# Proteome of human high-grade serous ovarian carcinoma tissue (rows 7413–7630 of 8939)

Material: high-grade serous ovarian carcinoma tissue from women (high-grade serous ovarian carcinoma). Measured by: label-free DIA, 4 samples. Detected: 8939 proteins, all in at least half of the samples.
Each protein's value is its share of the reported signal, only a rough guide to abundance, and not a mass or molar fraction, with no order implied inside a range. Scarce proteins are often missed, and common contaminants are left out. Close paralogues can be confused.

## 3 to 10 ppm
gene	protein id	protein
ABTB2	Q8N961	Ankyrin repeat and BTB/POZ domain-containing protein 2
ACACB	O00763	Acetyl-CoA carboxylase 2
ADA2	Q9NZK5	Adenosine deaminase 2
ADSS1	Q8N142	Adenylosuccinate synthetase isozyme 1
AGAP1	Q9UPQ3	Arf-GAP with GTPase, ANK repeat and PH domain-containing protein 1
AGPAT4	Q9NRZ5	1-acyl-sn-glycerol-3-phosphate acyltransferase delta
ANAPC10	Q9UM13	Anaphase-promoting complex subunit 10
ANO1	Q5XXA6	Anoctamin-1
AP1S3	Q96PC3	AP-1 complex subunit sigma-3
AP4E1	Q9UPM8	AP-4 complex subunit epsilon-1
AP5M1	Q9H0R1	AP-5 complex subunit mu-1
ARG1	P05089	Arginase-1
ARHGAP10	A1A4S6	Rho GTPase-activating protein 10
ASAP3	Q8TDY4	Arf-GAP with SH3 domain, ANK repeat and PH domain-containing protein 3
ATRX	P46100	Transcriptional regulator ATRX
BAG4	O95429	BAG family molecular chaperone regulator 4
BBS2	Q9BXC9	BBSome complex member BBS2
BCAS1	O75363	Breast carcinoma-amplified sequence 1
BUB1B	O60566	Mitotic checkpoint serine/threonine-protein kinase BUB1 beta
CABLES1	Q8TDN4	CDK5 and ABL1 enzyme substrate 1
CALHM2	Q9HA72	Calcium homeostasis modulator protein 2
CARD8	Q9Y2G2	Caspase recruitment domain-containing protein 8
CASTOR2	A6NHX0	Cytosolic arginine sensor for mTORC1 subunit 2
CCDC92	Q53HC0	Coiled-coil domain-containing protein 92
CD84	Q9UIB8	SLAM family member 5
CDC20	Q12834	Cell division cycle protein 20 homolog
CEP192	Q8TEP8	Centrosomal protein of 192 kDa
CEP76	Q8TAP6	Centrosomal protein of 76 kDa
CETP	P11597	Cholesteryl ester transfer protein
CHAC2	Q8WUX2	Glutathione-specific gamma-glutamylcyclotransferase 2
CHKA	P35790	Choline kinase alpha
CHPF	Q8IZ52	Chondroitin sulfate synthase 2
CHPF2	Q9P2E5	Chondroitin sulfate glucuronyltransferase
CHSY1	Q86X52	Chondroitin sulfate synthase 1
CLIC3	O95833	Chloride intracellular channel protein 3
CLK3	P49761	Dual specificity protein kinase CLK3
CNTFR	P26992	Ciliary neurotrophic factor receptor subunit alpha
COL5A3	P25940	Collagen alpha-3(V) chain
CRACDL	Q6NV74	CRACD-like protein
CTSV	O60911	Cathepsin L2
CXCL10	P02778	C-X-C motif chemokine 10
CYP4B1	P13584	Cytochrome P450 4B1
CYP7B1	O75881	Cytochrome P450 7B1
DCC	P43146	Netrin receptor DCC
DCP1B	Q8IZD4	mRNA-decapping enzyme 1B
DDX10	Q13206	Probable ATP-dependent RNA helicase DDX10
DEPDC5	O75140	GATOR1 complex protein DEPDC5
DESI2	Q9BSY9	Deubiquitinase DESI2
DNAH12	Q6ZR08	Dynein axonemal heavy chain 12
DNTTIP2	Q5QJE6	Deoxynucleotidyltransferase terminal-interacting protein 2
ECM2	O94769	Extracellular matrix protein 2
ENPP5	Q9UJA9	Ectonucleotide pyrophosphatase/phosphodiesterase family member 5
ESR1	P03372	Estrogen receptor
FAM200C	Q8IZ13	Protein FAM200C
FAM76B	Q5HYJ3	Protein FAM76B
FAM89B	Q8N5H3	Leucine repeat adapter protein 25
FANCI	Q9NVI1	Fanconi anemia group I protein
FARP2	O94887	FERM, ARHGEF and pleckstrin domain-containing protein 2
FBXW11	Q9UKB1	F-box/WD repeat-containing protein 11
FOLH1	Q04609	Glutamate carboxypeptidase 2
FOSL2	P15408	Fos-related antigen 2
GAP43	P17677	Neuromodulin
GIMAP8	Q8ND71	GTPase IMAP family member 8
GNAO1	P09471	Guanine nucleotide-binding protein G(o) subunit alpha
GP5	P40197	Platelet glycoprotein V
GPAM	Q9HCL2	Glycerol-3-phosphate acyltransferase 1, mitochondrial
GPATCH2	Q9NW75	G patch domain-containing protein 2
GRAMD2B	Q96HH9	GRAM domain-containing protein 2B
GXYLT2	A0PJZ3	Glucoside xylosyltransferase 2
HBM	Q6B0K9	Hemoglobin subunit mu
HEXD	Q8WVB3	Hexosaminidase D
HIVEP1	P15822	Zinc finger protein 40
HMG20B	Q9P0W2	SWI/SNF-related matrix-associated actin-dependent regulator of chromatin subfamily E member 1-related
HOOK2	Q96ED9	Protein Hook homolog 2
ID4	P47928	DNA-binding protein inhibitor ID-4
IFRD1	O00458	Interferon-related developmental regulator 1
IFT46	Q9NQC8	Intraflagellar transport protein 46 homolog
IGSF9	Q9P2J2	Protein turtle homolog A
ING3	Q9NXR8	Inhibitor of growth protein 3
INPP4B	O15327	Inositol polyphosphate 4-phosphatase type II
INPP5B	P32019	Type II inositol 1,4,5-trisphosphate 5-phosphatase
IQCG	Q9H095	Dynein regulatory complex protein 9
IRS1	P35568	Insulin receptor substrate 1
KBTBD2	Q8IY47	Kelch repeat and BTB domain-containing protein 2
KIAA0930	Q6ICG6	Uncharacterized protein KIAA0930
KLHL9	Q9P2J3	Kelch-like protein 9
KPTN	Q9Y664	KICSTOR complex protein kaptin
LARP1B	Q659C4	La-related protein 1B
LENG9	Q96B70	Leukocyte receptor cluster member 9
LIPE	Q05469	Hormone-sensitive lipase
LMBR1	Q8WVP7	Limb region 1 protein homolog
LRRC15	Q8TF66	Leucine-rich repeat-containing protein 15
LRRC8E	Q6NSJ5	Volume-regulated anion channel subunit LRRC8E
LRRN4CL	Q8ND94	LRRN4 C-terminal-like protein
LTV1	Q96GA3	Protein LTV1 homolog
LYSMD1	Q96S90	LysM and putative peptidoglycan-binding domain-containing protein 1
MADD	Q8WXG6	MAP kinase-activating death domain protein
MCUB	Q9NWR8	Calcium uniporter regulatory subunit MCUb, mitochondrial
MED13	Q9UHV7	Mediator of RNA polymerase II transcription subunit 13
MED21	Q13503	Mediator of RNA polymerase II transcription subunit 21
MMACHC	Q9Y4U1	Cyanocobalamin reductase / alkylcobalamin dealkylase
MOCS1	Q9NZB8	Molybdenum cofactor biosynthesis protein 1
MON1B	Q7L1V2	Vacuolar fusion protein MON1 homolog B
MRS2	Q9HD23	Magnesium transporter MRS2 homolog, mitochondrial
MTERF4	Q7Z6M4	Transcription termination factor 4, mitochondrial
MTHFSD	Q2M296	Methenyltetrahydrofolate synthase domain-containing protein
MTO1	Q9Y2Z2	5-taurinomethyluridine-[tRNA] synthase subunit MTO1, mitochondrial
MTTP	P55157	Microsomal triglyceride transfer protein large subunit
MXRA8	Q9BRK3	Matrix remodeling-associated protein 8
MYORG	Q6NSJ0	Myogenesis-regulating glycosidase
NAALADL2	Q58DX5	Inactive N-acetylated-alpha-linked acidic dipeptidase-like protein 2
NAP1L5	Q96NT1	Nucleosome assembly protein 1-like 5
NOM1	Q5C9Z4	Nucleolar MIF4G domain-containing protein 1
NPRL3	Q12980	GATOR1 complex protein NPRL3
NSD1	Q96L73	Histone-lysine N-methyltransferase, H3 lysine-36 specific
NSMCE1	Q8WV22	Non-structural maintenance of chromosomes element 1 homolog
NSUN6	Q8TEA1	tRNA (cytosine(72)-C(5))-methyltransferase NSUN6
NUFIP1	Q9UHK0	FMR1-interacting protein NUFIP1
OGFOD2	Q6N063	2-oxoglutarate and iron-dependent oxygenase domain-containing protein 2
OLFM4	Q6UX06	Olfactomedin-4
PAGR1	Q9BTK6	PAXIP1-associated glutamate-rich protein 1
PCDHB5	Q9Y5E4	Protocadherin beta-5
PEAK1	Q9H792	Inactive tyrosine-protein kinase PEAK1
PEX13	Q92968	Peroxisomal membrane protein PEX13
PEX16	Q9Y5Y5	Peroxisomal membrane protein PEX16
PEX2	P28328	Peroxisome biogenesis factor 2
PHIP	Q8WWQ0	PH-interacting protein
PICK1	Q9NRD5	PRKCA-binding protein
PIEZO1	Q92508	Piezo-type mechanosensitive ion channel component 1
PIGH	Q14442	Phosphatidylinositol N-acetylglucosaminyltransferase subunit H
PIGM	Q9H3S5	GPI alpha-1,4-mannosyltransferase I, catalytic subunit
PIGX	Q8TBF5	GPI alpha-1,4-mannosyltransferase I, stabilizing subunit
PLCB2	Q00722	1-phosphatidylinositol 4,5-bisphosphate phosphodiesterase beta-2
PLK1	P53350	Serine/threonine-protein kinase PLK1
PLLP	Q9Y342	Plasmolipin
PLXNA2	O75051	Plexin-A2
POF1B	Q8WVV4	Protein POF1B
POLD4	Q9HCU8	DNA polymerase delta subunit 4
POMP	Q9Y244	Proteasome maturation protein
PPP1R3G	B7ZBB8	Protein phosphatase 1 regulatory subunit 3G
PPP2R1B	P30154	Serine/threonine-protein phosphatase 2A 65 kDa regulatory subunit A beta isoform
PPP3CC	P48454	Serine/threonine-protein phosphatase 2B catalytic subunit gamma isoform
PRKAA2	P54646	5'-AMP-activated protein kinase catalytic subunit alpha-2
PRKCQ	Q04759	Protein kinase C theta type
PRXL2C	Q7RTV5	Peroxiredoxin-like 2C
PSTPIP2	Q9H939	Proline-serine-threonine phosphatase-interacting protein 2
QSER1	Q2KHR3	Glutamine and serine-rich protein 1
RAD9A	Q99638	Cell cycle checkpoint control protein RAD9A
RAP1GAP	P47736	Rap1 GTPase-activating protein 1
RAP2A	P10114	Ras-related protein Rap-2a
RASAL2	Q9UJF2	Ras GTPase-activating protein nGAP
RAVER2	Q9HCJ3	Ribonucleoprotein PTB-binding 2
RBFA	Q8N0V3	Putative ribosome-binding factor A, mitochondrial
RBL2	Q08999	Retinoblastoma-like protein 2
RCCD1	A6NED2	RCC1 domain-containing protein 1
RERG	Q96A58	Ras-related and estrogen-regulated growth inhibitor
RIC8B	Q9NVN3	Chaperone Ric-8B
RNASE4	P34096	Ribonuclease 4
RNF168	Q8IYW5	E3 ubiquitin-protein ligase RNF168
RPUSD3	Q6P087	Mitochondrial mRNA pseudouridine synthase RPUSD3
RWDD2B	P57060	RWD domain-containing protein 2B
SAMD12	Q8N8I0	Sterile alpha motif domain-containing protein 12
SBF2	Q86WG5	Myotubularin-related protein 13
SCML2	Q9UQR0	Sex comb on midleg-like protein 2
SDK1	Q7Z5N4	Protein sidekick-1
SETD1B	Q9UPS6	Histone-lysine N-methyltransferase SETD1B
SETD2	Q9BYW2	Histone-lysine N-methyltransferase SETD2
SFXN5	Q8TD22	Sideroflexin-5
SGSM3	Q96HU1	Small G protein signaling modulator 3
SHROOM2	Q13796	Protein Shroom2
SINHCAF	Q9NP50	SIN3-HDAC complex-associated factor
SKAP2	O75563	Src kinase-associated phosphoprotein 2
SLC25A21	Q9BQT8	Mitochondrial 2-oxodicarboxylate carrier
SLC38A7	Q9NVC3	Sodium-coupled neutral amino acid transporter 7
SLC39A9	Q9NUM3	Zinc transporter ZIP9
SLC7A2	P52569	Cationic amino acid transporter 2
SNIP1	Q8TAD8	Smad nuclear-interacting protein 1
SPRY4	Q9C004	Protein sprouty homolog 4
SRFBP1	Q8NEF9	Serum response factor-binding protein 1
SUPT20H	Q8NEM7	Transcription factor SPT20 homolog
SYNJ2	O15056	Synaptojanin-2
TAF12	Q16514	Transcription initiation factor TFIID subunit 12
TANC2	Q9HCD6	Protein TANC2
TBC1D8	O95759	TBC1 domain family member 8
TBL1X	O60907	F-box-like/WD repeat-containing protein TBL1X
TCF20	Q9UGU0	Transcription factor 20
TECPR1	Q7Z6L1	Tectonin beta-propeller repeat-containing protein 1
TEFM	Q96QE5	Transcription elongation factor, mitochondrial
TENT4B	Q8NDF8	Terminal nucleotidyltransferase 4B
TEX2	Q8IWB9	Testis-expressed protein 2
THUMPD2	Q9BTF0	U6 snRNA (guanine-N(2))-methyltransferase THUMPD2
TINAGL1	Q9GZM7	Tubulointerstitial nephritis antigen-like
TMCC1	O94876	Transmembrane and coiled-coil domains protein 1
TMEM120B	A0PK00	Transmembrane protein 120B
TMEM38B	Q9NVV0	Trimeric intracellular cation channel type B
TNFSF10	P50591	Tumor necrosis factor ligand superfamily member 10
TNIK	Q9UKE5	TRAF2 and NCK-interacting protein kinase
TPRN	Q4KMQ1	Taperin
TRAM2	Q15035	Translocating chain-associated membrane protein 2
TRMU	O75648	Mitochondrial tRNA-specific 2-thiouridylase 1
TRUB2	O95900	Pseudouridylate synthase TRUB2, mitochondrial
TSEN2	Q8NCE0	tRNA-splicing endonuclease subunit Sen2
TUBGCP6	Q96RT7	Gamma-tubulin complex component 6
TUT1	Q9H6E5	Speckle targeted PIP5K1A-regulated poly(A) polymerase
TYW1	Q9NV66	S-adenosyl-L-methionine-dependent tRNA 4-demethylwyosine synthase TYW1
TYW3	Q6IPR3	tRNA wybutosine-synthesizing protein 3 homolog
UBE2J2	Q8N2K1	Ubiquitin-conjugating enzyme E2 J2
UBE3B	Q7Z3V4	Ubiquitin-protein ligase E3B
UHRF1	Q96T88	E3 ubiquitin-protein ligase UHRF1
UNC13D	Q70J99	Protein unc-13 homolog D
USP32	Q8NFA0	Ubiquitin carboxyl-terminal hydrolase 32
VEZT	Q9HBM0	Vezatin
VSIG2	Q96IQ7	V-set and immunoglobulin domain-containing protein 2
ZBED1	O96006	E3 SUMO-protein ligase ZBED1
ZDHHC6	Q9H6R6	Palmitoyltransferase ZDHHC6
ZFC3H1	O60293	Zinc finger C3H1 domain-containing protein
ZNF330	Q9Y3S2	Zinc finger protein 330
ZNF813	Q6ZN06	Zinc finger protein 813